## Lysine--tRNA ligase (kars-1) in Caenorhabditis elegans

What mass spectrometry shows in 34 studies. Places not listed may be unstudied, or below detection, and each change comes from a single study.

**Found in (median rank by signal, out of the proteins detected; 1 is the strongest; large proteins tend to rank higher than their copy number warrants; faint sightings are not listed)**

• gonad — rank 150 of 2500 (1 study)
• young adult — rank 260 of 3000 (4 studies, 240 to 410)
• whole body — rank 340 of 4700 (9 studies, middle half 290 to 470)
• whole animal — rank 350 of 4700 (4 studies, 200 to 430)
• whole organism — rank 320 of 3800 (7 studies, 230 to 480)
• intestine — rank 280 of 2100 (1 study)
• larva — rank 370 of 3300 (1 study)
• embryo — rank 290 of 1900 (1 study)
• gravid adult — rank 440 of 3400 (1 study)
• germline — rank 220 of 720 (1 study)
• L4 larva — rank 360 of 1700 (1 study)
• adult worm — rank 450 of 2100 (1 study)
• whole worm — rank 450 of 1400 (1 study)
• dauer larva — rank 730 of 3100 (1 study)

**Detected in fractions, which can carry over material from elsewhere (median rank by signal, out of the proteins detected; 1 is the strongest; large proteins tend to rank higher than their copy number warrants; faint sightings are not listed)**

• L4 larva, mitochondria — rank 210 of 5900 (1 study)
• whole animal, insoluble fraction — rank 220 of 3900 (1 study)
• whole-animal lysate, insoluble fraction — rank 250 of 2700 (1 study)
• whole animal, polysomes — rank 290 of 2900 (1 study)
• whole-animal lysate, soluble fraction — rank 470 of 4000 (1 study)

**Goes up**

• L3 larvae (exiting dauer) vs dauer larvae [whole daf-2(e1370) mutant Caenorhabditis elegans larvae]: 3× (n=3)

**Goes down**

• day 6 vs day 0, wild type [insoluble protein aggregates from Caenorhabditis elegans]: 1.6× (n=3)
• daf-2(e1370) vs wild type, both at day 15 of adulthood [whole adult C. elegans worms]: 2.1× (n=4)

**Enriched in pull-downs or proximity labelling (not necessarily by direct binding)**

• unmodified C RNA bait vs beads only [streptavidin bead pull-downs from gravid adult Caenorhabditis elegans lysate]: 6.2× (n=3)

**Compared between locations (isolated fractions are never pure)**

• gonad vs intestine, single-worm tissue [Caenorhabditis elegans]: 1.7× higher (n=6)